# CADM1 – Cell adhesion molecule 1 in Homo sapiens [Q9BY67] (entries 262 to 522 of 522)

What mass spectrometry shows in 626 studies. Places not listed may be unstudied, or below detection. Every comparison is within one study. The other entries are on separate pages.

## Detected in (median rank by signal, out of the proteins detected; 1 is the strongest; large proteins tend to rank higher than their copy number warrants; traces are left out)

  iPSC-derived macrophages: #4800 of 9100 (1 study)
  giant cell tumor of bone cells: #4300 of 7000 (1 study)
  jejunal mucosa: #4100 of 6400 (1 study)
  SW620 cells: #4400 of 7200 (2 studies, 3500 to 5300)
  induced pluripotent stem cells: #4600 of 7800 (8 studies, middle half 4200 to 5000)
  DKFZ-BT66 cells: #4000 of 5700 (1 study)
  IMR-90 cells: #4600 of 7500 (1 study)
  HAP1 cells: #4700 of 7800 (4 studies, 4200 to 4800)
  iPSC-derived midbrain progenitor cells: #4300 of 6700 (1 study)
  colorectal tumor: #5500 of 10000 (1 study)
  BT-549 cells: #4600 of 7000 (1 study)
  kidney tubular epithelial cells: #5300 of 9200 (1 study)
  OECM-1 cells: #4600 of 6700 (1 study)
  Huh7 cells (Homo sapiens with MERS coronavirus): #4700 of 6900 (1 study)
  NCI-H929 cells: #5600 of 8500 (1 study)
  lymphoma cell lines: #6200 of 9100 (1 study)
  foreskin fibroblasts: #6200 of 9000 (1 study)
  MAST109 cells: #6100 of 8700 (1 study)
  prostate cancer cells: #6700 of 9600 (1 study)
  HCT116 cells: #7300 of 11000 (1 study)
  LS180 cells: #7600 of 11000 (1 study)

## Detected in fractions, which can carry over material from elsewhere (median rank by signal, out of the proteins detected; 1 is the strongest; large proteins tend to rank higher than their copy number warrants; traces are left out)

  T128 cells, cell surface: #24 of 2800 (1 study)
  SH-SY5Y cells, cell surface: #28 of 2300 (1 study)
  plasma cells, cell surface: #54 of 3500 (1 study)
  retina, RIPA buffer extract: #110 of 4600 (1 study)
  MM.1S cells, cell surface: #140 of 2900 (1 study)
  RPMI 8226 cells, cell surface: #140 of 2900 (2 studies, 120 to 170)
  iPSC-derived astrocytes, extracellular vesicles (Homo sapiens with JC polyomavirus): #160 of 3600 (1 study)
  hippocampus, RIPA buffer extract: #210 of 4200 (1 study)
  myeloma cell lines, cell surface: #96 of 850 (1 study)
  iPSC-derived astrocytes, extracellular vesicles: #220 of 3600 (1 study)
  blood plasma, perchloric acid-soluble fraction: #95 of 660 (1 study)
  lens, urea-insoluble fraction: #79 of 400 (1 study)
  PANC-1 cells, cell surface: #160 of 1400 (1 study)
  aqueous humor, depleted of abundant proteins: #100 of 530 (1 study)
  retina, lysis buffer extract: #320 of 4400 (1 study)
  neuroblastoma xenograft, plasma membrane: #330 of 4300 (1 study)
  ARPE-19 cells, early endosomes: #300 of 2600 (1 study)
  HEK293 cells, mitochondria: #350 of 3100 (4 studies, 270 to 640)
  HF-TERT fibroblasts, cell surface (Homo sapiens with human cytomegalovirus): #280 of 1700 (1 study)
  HEK293 cells, exported nanoparticle-condensate complexes: #350 of 2500 (1 study)
  MRC-5 cells, membranes: #370 of 2800 (1 study)
  blood plasma, depleted of abundant proteins: #260 of 1300 (6 studies, 51 to 560)
  L363 cells, cell surface: #400 of 3000 (1 study)
  SK-N-BE(2)-C cells, plasma membrane: #520 of 4900 (1 study)
  NBL-S cells, plasma membrane: #510 of 4800 (1 study)
  cerebrospinal fluid, depleted of abundant proteins: #200 of 750 (3 studies, 110 to 280)
  Caco-2 cells, membranes: #390 of 2600 (1 study)
  myeloma plasma cells, cell surface: #340 of 2000 (1 study)
  NB-EBC1 cells, plasma membrane: #560 of 5000 (1 study)
  glioblastoma cells, mitochondria-associated membranes: #760 of 7500 (1 study)
  HaCaT cells, cell surface: #290 of 1100 (1 study)
  HEK293T cells, extracellular vesicles: #580 of 4200 (1 study)
  A549 cells, early endosomes (Homo sapiens with Influenza A virus): #780 of 7400 (1 study)
  Ewing sarcoma xenograft tumors, plasma membrane (Homo sapiens with Mus musculus): #400 of 1800 (1 study)
  hippocampus, lysis buffer extract: #620 of 4300 (1 study)
  NCI-H2081 cells, culture medium: #370 of 1400 (1 study)
  SH-SY5Y cells, plasma membrane: #670 of 4600 (1 study)
  AMO-1 cells, cell surface: #530 of 2600 (3 studies, 270 to 610)
  cerebrospinal fluid, extracellular vesicles: #380 of 1300 (1 study)
  ARPE-19 cells, late endosomes: #530 of 2400 (1 study)
  SEM cells, cell surface: #540 of 2400 (1 study)
  NGP cells, plasma membrane: #820 of 5500 (1 study)
  Kelly cells, plasma membrane: #640 of 3400 (1 study)
  MOLM-14 cells, extracellular vesicles: #600 of 2800 (1 study)
  NLF cells, plasma membrane: #830 of 4300 (1 study)
  angular gyrus, sarkosyl-insoluble fraction: #840 of 4000 (1 study)
  IMR-5 cells, plasma membrane: #890 of 4500 (1 study)
  angular gyrus, Sarkosyl-soluble fraction: #900 of 4000 (1 study)
  HEK293T cells, mitochondria: #770 of 2900 (1 study)
  SH-SY5Y cells, mitochondria: #780 of 3000 (1 study)
  white matter, extracellular vesicles: #850 of 3500 (1 study)
  N/TERT keratinocytes, cell surface: #770 of 2800 (1 study)
  A549 cells, late endosomes (Homo sapiens with Influenza A virus): #1200 of 7200 (1 study)
  iPSC-derived astrocytes, culture medium: #840 of 3100 (1 study)
  Expi293F cells, extracellular vesicles: #860 of 2900 (1 study)
  HEK293F cells, microsomes: #960 of 3500 (1 study)
  iPSC-derived motor neurons, synaptosomes: #960 of 3300 (1 study)
  kidney organoids, cellular fraction: #1100 of 4100 (1 study)
  HEK293 cells, soluble fraction: #1200 of 4200 (1 study)
  SW480 cells, culture medium: #1300 of 5100 (1 study)
  LAPC-4 cells, extracellular vesicles: #1400 of 5600 (1 study)
  spinal cord, synaptoneurosomes: #1400 of 5500 (1 study)

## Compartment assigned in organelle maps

  plasma membrane: U2OS cells, Flp-In 293 cells, MRC-5 cells, fibroblasts, HFFF2 cells, HCC827 cells, HEK293 cells, iNeurons

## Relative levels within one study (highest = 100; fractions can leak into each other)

  central nervous system cancer cell lines 100, autonomic ganglia cancer cell lines 76, liver cancer cell lines 74, biliary tract cancer cell lines 74, down to esophagus cancer cell lines 9
  HCC1569 cells 100, HCC1187 cells 34, SK-BR-3 cells 27, BT-549 cells 17, down to HCC70 cells 11
  HCC2157 cells 100, SUM185PE cells 37, HCC1599 cells 30, BT-549 cells 30, down to HCC1937 cells 19
  embryoid bodies 100, induced pluripotent stem cells 35, foreskin fibroblasts 25
  embryoid bodies 100, embryonic stem cells 40, foreskin fibroblasts 32
  embryoid bodies 100, embryonic stem cells 49, foreskin fibroblasts 28
  SEM cells cell surface 100, BEL-1 cells cell surface 2
  MM1 cells 100, EOL-1 cells 35, SKM-1 cells 22, MOLM-13 cells 11, down to SD-1 cells 10
  SK-MEL-3 cells 100, RPMI-7951 cells 41, SK-MEL-1 cells 33, A375 cells 17, down to G-361 cells 8
  COR-L24 cells 100, TT cells 21, KYSE-270 cells 13
  Caco-2 cells membranes 100
  white adipose tissue 100, stromal vascular fraction 29
  U2OS cells 100, HEK293T cells 69, RPE1 cells 8, HCT116 cells 3
  SNU-182 cells 100, HepG2 cells 81, SNU-387 cells 66, HLE cells 65, down to Huh7 cells 18
  SNU-182 cells 100, HepG2 cells 81, HLE cells 65, SNU-387 cells 65, down to Huh7 cells 18
  GIN28 cells 100, GIN8 cells 79, astrocytes 67
  GIN8 cells membranes 100, GIN28 cells membranes 84, astrocytes membranes 62, GIN31 cells membranes 25
  fractions of neural stem cells: nucleus 100, whole 54, cytosol 37

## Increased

  gemcitabine plus JNK-IN-8 vs gemcitabine alone [human A375 melanoma cells]: 1.6-fold (n=3)
  vemurafenib (24 h) vs untreated [human A375 melanoma cells]: 2.7-fold (n=3)
  HIV-1 and SARS-CoV-2 co-infection vs mock [primary human brain astrocytes cultured from healthy cortical tissue]: 1.3-fold (n=3)
  3D culture vs 2D culture [human C3A hepatocellular carcinoma cells]: 2.1-fold (n=3)
  day 25 vs day 0 of differentiation [human cerebral organoids derived from stem cells]: 1.5-fold (n=4)
  day 43 vs day 0 of differentiation [human cerebral organoids derived from stem cells]: 1.4-fold (n=4)
  day 70 vs day 0 of differentiation [human cerebral organoids derived from stem cells]: 1.5-fold (n=4)
  day 120 vs day 0 of differentiation [human cerebral organoids derived from stem cells]: 1.3-fold (n=4)
  doxycycline-induced EWSR1-FLI1 knockdown vs untreated [human CHLA-10 Ewing sarcoma cells with doxycycline-inducible EWSR1-FLI1 shRNA]: 2.3-fold (n=3)
  cortical organoids (IDMA medium) vs undifferentiated iPSCs [10-week cortical organoids differentiated from human induced pluripotent stem cells vs human induced pluripotent stem cells (UCLiOO017-A-1 line)]: 5.1-fold (n=3)
  cortical organoids (BrainPhys medium) vs undifferentiated iPSCs [10-week cortical organoids differentiated from human induced pluripotent stem cells vs human induced pluripotent stem cells (UCLiOO017-A-1 line)]: 2.2-fold (n=3)
  14 days of differentiation (PBS) vs undifferentiated [human neural stem cells differentiated in culture for 14 days vs human neural stem cells in culture]: 2.3-fold (n=3)
  90 days of differentiation vs undifferentiated stem cells [human neocortex-derived neuroepithelial stem cell cultures]: 1.6-fold (n=3)
  embryoid bodies vs iPSCs [embryoid bodies differentiated from human hi12 iPSCs vs human hi12 induced pluripotent stem cells]: 2.8-fold (n=3)
  embryoid body differentiation vs undifferentiated stem cells [embryoid bodies differentiated from human H9 embryonic stem cells vs human H9 embryonic stem cells]: 2.4-fold (n=3)
  embryoid body differentiation vs undifferentiated stem cells [embryoid bodies differentiated from human HS980 embryonic stem cells vs human HS980 embryonic stem cells]: 2-fold (n=3)
  chronic heat stress 39 °C for 1 day vs 37 °C, wild type [human HEK293T cells]: 1.5-fold (n=3)
  cPDS vs untreated [human HEK293T cells]: 1.7-fold (n=5)
  RSL3 vs vehicle (DMSO) [human HT-1080 fibrosarcoma cells]: 1.5-fold (n=3)
  PHLDA1 silencing vs control shRNA [human IMR-32 neuroblastoma cells stably transduced with shRNA lentivirus]: 1.6-fold (n=5)
  DMAG-17 (3 days) vs untreated [proliferative early-passage human IMR90 lung fibroblasts]: 2.5-fold (n=3)
  serum starvation (0.01% FBS, 1 day) vs complete medium [proliferative early-passage human IMR90 lung fibroblasts]: 1.6-fold (n=3)
  replicative senescent vs proliferative cells [human IMR90 lung fibroblasts]: 1.7-fold (n=4)
  induced hepatocytes vs iPSCs, both control [induced hepatocytes differentiated from human iPSCs in culture vs human induced pluripotent stem cells]: 2.7-fold (n=5)
  Ngn2-induced neurons (18 days) vs hiPSCs [human hiPSC-derived Ngn2-induced neurons vs human hiPSCs]: 12-fold (n=2)
  day 1 vs day 0 of neuronal differentiation [H9 human embryonic stem cells differentiating into induced neurons by NGN2 induction]: 2.2-fold (n=2)
  day 2 vs day 0 of neuronal differentiation [H9 human embryonic stem cells differentiating into induced neurons by NGN2 induction]: 5.1-fold (n=2)
  day 4 vs day 0 of neuronal differentiation [H9 human embryonic stem cells differentiating into induced neurons by NGN2 induction]: 10-fold (n=2)
  day 6 vs day 0 of neuronal differentiation [H9 human embryonic stem cells differentiating into induced neurons by NGN2 induction]: 20-fold (n=2); this study has 3 more such comparisons
  9 days of differentiation vs undifferentiated iPSCs [human iPSC-derived NGN2-induced glial-free excitatory neurons (igNeurons) differentiated from iPSCs]: 29-fold (n=3)
  day 40 neurons vs undifferentiated iPSCs [human iPSC-derived NGN2-induced glial-free excitatory neurons (igNeurons) differentiated from iPSCs]: 27-fold (n=3)
  day 7 of neuronal induction vs undifferentiated iPSCs [human iPSC-derived cells carrying doxycycline-inducible NGN2, cultured feeder-free]: 5.1-fold (n=3)
  day 14 of neuronal induction vs undifferentiated iPSCs [human iPSC-derived cells carrying doxycycline-inducible NGN2, cultured feeder-free]: 5.9-fold (n=3)
  iPSC 201B7 vs parental dermal fibroblasts [human induced pluripotent stem cells 201B7 vs human dermal fibroblasts HDF1388 in culture]: quantified only in iPSC (n=3)
  day 17 of differentiation vs day 0 [human induced pluripotent stem cells differentiated into keratinocytes in culture]: 4.1-fold (n=5)
  day 3 of neuronal differentiation vs undifferentiated iPSCs [human KOLF2.1J iPSCs differentiated into neurons in culture]: 4.3-fold (n=5)
  day 7 of neuronal differentiation vs undifferentiated iPSCs [human KOLF2.1J iPSCs differentiated into neurons in culture]: 26-fold (n=5)
  day 10 of neuronal differentiation vs undifferentiated iPSCs [human KOLF2.1J iPSCs differentiated into neurons in culture]: 21-fold (n=5)
  day 14 of neuronal differentiation vs undifferentiated iPSCs [human KOLF2.1J iPSCs differentiated into neurons in culture]: 20-fold (n=5); this study has 2 more such comparisons
  day 3 vs day 0 of doxycycline-induced NGN3 differentiation [human NGN3-inducible iPSC-derived neurons (NGN3m line) differentiated in culture]: quantified only in Day 3 (n=3)
  day 5 vs day 0 of doxycycline-induced NGN3 differentiation [human NGN3-inducible iPSC-derived neurons (NGN3m line) differentiated in culture]: quantified only in Day 5 (n=3)
  day 5 vs day 3 of doxycycline-induced NGN3 differentiation [human NGN3-inducible iPSC-derived neurons (NGN3m line) differentiated in culture]: 9.7-fold (n=3)
  day 4 of differentiation vs day 0 iPSCs [human Ff-I01 iPSCs differentiated into hepatocyte-like cells in 2D culture]: 2.4-fold (n=2)
  day 7 of differentiation vs day 0 iPSCs [human Ff-I01 iPSCs differentiated into hepatocyte-like cells in 2D culture]: 2.3-fold (n=3)
  day 9 of differentiation vs day 0 iPSCs [human Ff-I01 iPSCs differentiated into hepatocyte-like cells in 2D culture]: 4.3-fold (n=3)
  day 11 of differentiation vs day 0 iPSCs [human Ff-I01 iPSCs differentiated into hepatocyte-like cells in 2D culture]: 6.8-fold (n=3); this study has 2 more such comparisons
  pitavastatin (24 h) vs DMSO, in BRAF-inhibitor resistant cells [human K029A melanoma cells]: 2.2-fold (n=3)
  chronic BRAF-inhibitor resistant vs parental, both DMSO-treated [human K029A melanoma cells]: 1.4-fold (n=3)
  hepatocellular carcinoma tumor vs adjacent non-tumor tissue [liver tissue from patients with hepatocellular carcinoma]: 2.5-fold (n=124)
  hepatocellular carcinoma vs intrahepatic cholangiocarcinoma on normal liver [fresh-frozen tumour tissue from patients with liver or bile duct cancers]: 2.4-fold (n=6)
  day 15 of differentiation vs day 0, wild type [human LUHMES cells differentiated towards neurons in culture]: 5.7-fold (n=3)
  large cell neuroendocrine carcinoma vs adenocarcinoma [early-stage non-small cell lung cancer tumours]: 1.4-fold (n=10)
  TGF-β1 (10 days) vs untreated [human MCF10A cells]: 1.6-fold (n=2)
  day 21 neural stem cells vs day 0 iPSCs [3D neural stem cell spheroids derived from human SBAD2 iPSCs by neural induction vs human SBAD2 induced pluripotent stem cells]: quantified only in D21 control (n=5)
  EZH2 inhibitor vs DMSO [human OCI-Ly7 diffuse large B cell lymphoma cells]: 1.5-fold (n=4)
  day 8 vs day 0 of neuronal induction, 2D culture [human ReNcell neural stem cells differentiated into neurons]: 1.7-fold (n=2)
  day 18 vs day 0 of neuronal induction, 2D culture [human ReNcell neural stem cells differentiated into neurons]: 2.3-fold (n=2)
  differentiated vs undifferentiated, wild type [human SH-SY5Y neuroblastoma cells]: 1.6-fold (n=3)
  retinoic acid in 10% FBS for 6 days vs undifferentiated [human SH-SY5Y neuroblastoma cells]: 2.3-fold (n=3)
  retinoic acid in 3% FBS for 6 days vs undifferentiated [human SH-SY5Y neuroblastoma cells]: 1.7-fold (n=3)
  differentiation for 10 days vs undifferentiated, wild type [human SH-SY5Y neuroblastoma cells]: 2.6-fold (n=3)
  synovial sarcoma vs undifferentiated pleomorphic sarcoma [formalin-fixed paraffin-embedded soft tissue sarcoma tumours from patients]: 2.6-fold (n=8)
  CPSF6 knockdown vs non-silencing control, both at 37 °C [human U-2 OS osteosarcoma cells]: 1.7-fold (n=4)
  CPSF6 knockdown vs non-silencing control, both at 32 °C [human U-2 OS osteosarcoma cells]: 1.7-fold (n=4)
  CPSF6 knockdown vs non-silencing control, both at 39 °C [human U-2 OS osteosarcoma cells]: 2-fold (n=4)
  H2O2 (60 min) vs untreated [chromatin fraction of human U2OS cells]: 1.7-fold (n=4)
  TBXT-inhibiting DARPin D4 vs control DARPin E3_5, both with IGFBP3 knockout [human UM-Chor1 chordoma cells expressing Cas9]: 2.1-fold (n=3)
  reconditioning with whole blood vs decellularized [tissue-engineered human veins]: 1.3-fold (n=15)
  aging vs control [human WI-38 fibroblast cells]: 2.3-fold

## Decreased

  auranofin vs untreated control [human A375 melanoma cells]: 1.6-fold (n=3)
  COVID-19 patients vs healthy controls [high-abundance-protein-depleted serum from adult humans]: 1.3-fold (n=7)
  prototypic OROV BeAn infection vs mock [brain organoids derived from human induced pluripotent stem cells]: 1.6-fold (n=3)
  novel reassortant OROV infection vs mock [brain organoids derived from human induced pluripotent stem cells]: 1.6-fold (n=3)
  0.1% blood spike-in vs no blood [cerebrospinal fluid from human donors]: 1.9-fold (n=4)
  1% blood spike-in vs no blood [cerebrospinal fluid from human donors]: 2.7-fold (n=4)
  subarachnoid hemorrhage vs control [cerebrospinal fluid from human patients]: 2-fold (n=4)
  differentiated cells vs stem cells [differentiated epithelial cells of human colon organoids grown in vitro vs stem cells of human colon organoids grown in vitro]: 3.6-fold (n=3)
  neoplastic parenchyma vs histologically healthy acinar parenchyma [microdissected parenchymal regions of pancreas from pancreatic ductal adenocarcinoma patients]: 3.6-fold (n=9)
  invasive carcinoma vs FOXJ1-negative epithelium [laser-microdissected epithelial cells from human fallopian tube lesions and high-grade serous carcinoma]: 2.6-fold (n=6)
  hypoxia (1% O2, 1 week) vs normoxia (21% O2) [human HEK293 wild-type cells]: 1.7-fold (n=3)
  MG132 vs DMSO in complete medium [human HEK293T cells]: 2.4-fold (n=4)
  MLN4924 vs DMSO in complete medium [human HEK293T cells]: 1.9-fold (n=4)
  MG132 vs DMSO in cysteine-free medium [human HEK293T cells]: 2.6-fold (n=4)
  MLN4924 vs DMSO in cysteine-free medium [human HEK293T cells]: 1.8-fold (n=4)
  CD44 siRNA knockdown vs control [human Hs578T breast cancer cells]: 1.4-fold (n=3)
  MERS-CoV infection (24 h) vs mock [human Huh7 hepatoma cells]: 1.4-fold (n=3)
  Inflachromene (5 days) vs untreated [proliferative early-passage human IMR90 lung fibroblasts]: 1.6-fold (n=3)
  TNFα and IL-1β stimulation (14 days) vs unstimulated [small extracellular vesicles from the supernatant of human iPSC-derived astrocytes]: 1.6-fold (n=5)
  passage 0 vs day 17 of differentiation [human induced pluripotent stem cells differentiated into keratinocytes in culture]: 3.6-fold (n=5)
  HSV-1 (MOI 1, 5 days) vs mock infection [human iPSC-derived (KOLF2.1J) neurons differentiated for 21 days]: 1.6-fold (n=3)
  basal-out suspension culture vs Matrigel culture, both in differentiation medium for 6 days [human jejunal enteroids derived from adult stem cells]: 8.3-fold (n=4)
  apical-out suspension culture vs Matrigel culture, both in differentiation medium for 6 days [human jejunal enteroids derived from adult stem cells]: 19-fold (n=4)
  pitavastatin plus GGPP vs pitavastatin alone, in BRAF-inhibitor resistant cells [human K029A melanoma cells]: 1.5-fold (n=3)
  lymphocyte-rich hepatocellular carcinoma vs adjacent normal tissue [formalin-fixed paraffin-embedded liver tissue from patients with hepatocellular carcinoma]: 1.5-fold (n=13)
  lung tumor vs normal tumor-adjacent tissue [lung tissue of non-small cell lung cancer patients]: 2.3-fold (n=25)
  large cell carcinoma vs adenocarcinoma [early-stage non-small cell lung cancer tumours]: 1.4-fold (n=22)
  long-term estrogen-deprived (LTED) vs parental, both serum-starved and unstimulated [human MCF7 breast cancer cells]: quantified only in parental 0 min (n=3)
  long-term estrogen-deprived (LTED) cells in their own estrogen-free medium vs parental cells in normal medium [human MCF7 breast cancer cells]: quantified only in parental (n=3)
  dexamethasone plus spironolactone 10 µM vs solvent control [human MM1.S multiple myeloma cells]: 1.7-fold (n=4)
  baicalein vs control, both stimulated with TGF-β1 [human MRC-5 lung fibroblast cells]: 1.6-fold (n=3)
  day 59 duct-like organoids vs day 13 pancreatic progenitors [pancreatic cells differentiated in vitro from human embryonic stem cell line HUES8]: 5-fold (n=3)
  signet ring carcinoma cells vs non-cancerous epithelial cells [laser-microdissected cells from formalin-fixed prostate tissue of a patient with signet ring cell carcinoma]: 3.2-fold (n=3)
  STAU1 knockdown vs control [human RD embryonal rhabdomyosarcoma cells]: quantified only in Control (n=3)
  12 h after enzymatic dissociation vs undissociated monolayer [human induced pluripotent stem cell-derived retinal pigment epithelium monolayers]: 1.6-fold (n=3)
  48 h after enzymatic dissociation vs undissociated monolayer [human induced pluripotent stem cell-derived retinal pigment epithelium monolayers]: 1.7-fold (n=3)
  heterozygous USP7 knockout vs wild type, undifferentiated [human SH-SY5Y neuroblastoma cells]: 1.6-fold (n=3)
  FT671 vs DMSO, undifferentiated [human SH-SY5Y neuroblastoma cells]: 2-fold (n=3)
  10-fold excess cysteine vs complete medium (24 h) [human SKBR3 cells]: 2-fold (n=3)
  MZ1-resistant vs parental [human SUM159 breast cancer cells]: quantified only in parental (n=4)
  SW620 vs SW480 cells [human SW620 colorectal adenocarcinoma cells vs human SW480 colorectal adenocarcinoma cells]: 1.5-fold (n=3)
  Sertoli cell only syndrome vs obstructive azoospermia with normal spermatogenesis [formalin-fixed paraffin-embedded testis biopsies from men with azoospermia]: 1.8-fold (n=9)
  temozolomide for 6 days vs untreated [human U251 glioblastoma cells under continuous temozolomide treatment]: 2-fold (n=5)
  temozolomide for 10 days vs untreated [human U251 glioblastoma cells under continuous temozolomide treatment]: 2.1-fold (n=5)
  CKD stage 3 vs healthy controls [urine of adult people]: 13-fold (n=6)
  CKD stage 5 vs healthy controls [urine of adult people]: 64-fold (n=6)
  CKD stage 5 vs CKD stage 1 [urine of adult people]: 18-fold (n=9)
  recipients 4 weeks after transplantation vs donors before transplantation [urine of people in living kidney transplantation]: 3.2-fold (n=23)
  recipients 1 year after transplantation vs donors before transplantation [urine of people in living kidney transplantation]: 5.2-fold (n=4)
  1 nM R1881 for 28 h vs DMSO [human VCaP prostate cancer cells after 2 days in hormone-deprived medium]: 1.6-fold (n=3)
  GRASP55 knockout vs wild type [secreted proteins in culture medium of human WI-26 fibroblasts]: 2.5-fold (n=4)

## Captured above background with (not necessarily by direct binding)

  CD9-TurboID vs cytosolic TurboID, 240 min biotin [streptavidin pull-downs of biotinylated proteins from CD9-knockout human A549 lung epithelial cells]: quantified only in CD9 uninfected 240 min (n=3)
  anti-PD-L1 proximity biotinylation pull-down vs IgG1 isotype control [streptavidin pull-downs of surface proximity-biotinylated proteins from human BLM melanoma cells]: 4.9-fold (n=3)
  StcE E447D pull-down vs unenriched lysate [StcE E447D mucin pull-downs from human Capan-2 pancreatic cancer cell lysate vs human Capan-2 pancreatic cancer cell lysate]: 1100-fold (n=3)
  x-alk-TA probe with UV vs without UV [neutravidin pull-downs of clicked probe-labeled proteins from human epithelial cancer cells]: quantified only in x-alk-TA UV (n=4)
  Kir2.1 wild-type BioID vs transmembrane control BioID [BirA*-FLAG bait BioID streptavidin pull-downs from human Flp-In T-REx 293 cells]: quantified only in Kir2.1 WT (n=3)
  LYN-miniTurbo pull-down vs GFP-miniTurbo, both DMSO [streptavidin pull-downs of miniTurbo proximity labelling in human Flp-In T-REx 293 cells]: 5.4-fold (n=3)
  GlcNAz labeling vs no GlcNAz [GlcNAz click-chemistry pull-downs from human HEK293T cells]: 6.5-fold (n=3)
  organic solvent extraction of cross-linked nucleic acid-protein complexes vs total cell lysate [human 293T cells]: 4.1-fold (n=3)
  biotinylated glycoproteins vs non-biotinylated background, parental cells [cell surface of human 293T cells]: 1200-fold (n=4)
  biotinylated glycoproteins vs non-biotinylated background, TECPR2 mutant cells [cell surface of human 293T cells]: 1500-fold (n=4)
  probe BG138 pull-down vs control beads [streptavidin bead pull-downs from lysate of human INA-6 myeloma cells]: 2.5-fold (n=3)
  biotin-labelled surface pull-down vs no-biotin control [surface-biotinylated proteins from human NCH82 glioblastoma cells]: quantified only in NCH82 biotin (n=3)
  StcE E447D pull-down vs unenriched lysate [StcE E447D mucin pull-downs from human OVCAR-3 ovarian cancer cell lysate vs human OVCAR-3 ovarian cancer cell lysate]: 740-fold (n=3)
  endocytosed biotinylated capture vs control capture, hypoxia [streptavidin pull-downs from patient-derived glioblastoma culture U3047MG]: 15-fold (n=3)
  surface-biotinylated capture vs control capture, hypoxia [streptavidin pull-downs from patient-derived glioblastoma culture U3017MG]: 12-fold (n=3)
  endocytosed biotinylated capture vs control capture, hypoxia [streptavidin pull-downs from patient-derived glioblastoma culture U3017MG]: 4.6-fold (n=3)
  StcE E447D pull-down vs unenriched lysate [StcE E447D mucin pull-downs from human SK-BR-3 breast cancer cell lysate vs human SK-BR-3 breast cancer cell lysate]: 2600-fold (n=3)

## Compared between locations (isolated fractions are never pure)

  late vs early endosomes, infected without amphotericin B [Homo sapiens A549 cells]: 1.6-fold lower (n=3)
  membrane/organelle fraction vs cytosol, resting cells [Homo sapiens CD4+ T cells]: 1.6-fold higher (n=3)
  isolated cerebral vessels vs bulk cortical tissue [cortical brain tissue of healthy adult humans]: 8.6-fold lower (n=4)
  extracellular vesicles vs input CSF [Homo sapiens cerebrospinal fluid]: 5.4-fold lower (n=2, technical repeats)
  nucleus vs cytoplasm in mock-infected cells [Homo sapiens cultured cells]: 4-fold higher (n=4)
  nuclear fraction vs cytoplasmic fraction [Homo sapiens HEK293F cells]: 2.8-fold higher (n=4)
  HepG2 cells vs PH5CH hepatocytes [Homo sapiens]: 3.9-fold higher (n=3)
  HLE cells vs PH5CH hepatocytes [Homo sapiens]: 3.2-fold higher (n=3)
  nucleus vs whole cell input [human neural stem cells]: 1.7-fold higher (n=4)
  nucleus vs cytosol [human neural stem cells]: 2.3-fold higher (n=4)
  islets vs exocrine tissue, non-pregnant [Homo sapiens]: 3.1-fold higher (n=6)
  subacromial bursa vs supraspinatus tendon [Homo sapiens]: 2.1-fold lower (n=7)
  whole adipose tissue vs stromal vascular fraction [Homo sapiens]: 3.5-fold higher (n=7)
  white matter vs cortex in control brain [laser-microdissected formalin-fixed post-mortem human brain tissue]: 6.8-fold lower (n=3)

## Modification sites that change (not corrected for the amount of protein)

  K403 ubiquitination (GlyGly-Lys) (Q9BY67): SARS-CoV-2 infection (24 h) vs mock [human A549-ACE2 cells]: quantified only in SARS-CoV-2 24 h (n=4)
  K437 ubiquitination (GlyGly-Lys) (Q9BY67): SARS-CoV-2 infection (24 h) vs mock [human A549-ACE2 cells]: 2.8-fold higher (n=4)
  S404 phosphorylation (A0A087X1W8): 4 days vs 0 min of differentiation [human pluripotent stem cells differentiating into cerebral organoids]: 1.5-fold higher (n=4)
  S404 phosphorylation (A0A087X1W8): 8 days vs 0 min of differentiation [human pluripotent stem cells differentiating into cerebral organoids]: 2-fold higher (n=4)
  T392 phosphorylation (A0A087X1W8): 4 days vs 0 min of differentiation [human pluripotent stem cells differentiating into cerebral organoids]: 2.1-fold higher (n=4)
  T392 phosphorylation (A0A087X1W8): 8 days vs 0 min of differentiation [human pluripotent stem cells differentiating into cerebral organoids]: 2.4-fold higher (n=4)
  T422 phosphorylation (Q9BY67): bFGF (50 ng/ml, 5 min) vs PBS, both with DMSO pretreatment [human D425 medulloblastoma cells]: 1.4-fold lower (n=3)
  T422 phosphorylation (Q9BY67): 10 µM L41 (72 h) vs untreated [human U251 glioblastoma cells]: 2.4-fold higher (n=4)